Cricetulus griseus I79_001320 Nuclear pore complex protein Nup153 [G3GUG1]

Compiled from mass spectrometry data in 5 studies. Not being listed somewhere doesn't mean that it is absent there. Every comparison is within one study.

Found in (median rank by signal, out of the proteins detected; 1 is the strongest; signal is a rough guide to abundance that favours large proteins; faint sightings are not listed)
- CHO-K1GS cells; #400 of 4700 (1 study)
- CHO-K1 cells; #760 of 4400 (3 studies, 680 to 1500)
- V79 cells; #1300 of 2200 (1 study)

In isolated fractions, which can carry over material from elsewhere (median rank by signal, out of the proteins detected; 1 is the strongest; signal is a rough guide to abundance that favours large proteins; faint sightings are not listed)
- CHO cells, subcellular fractions pooled; #1300 of 4600 (1 study)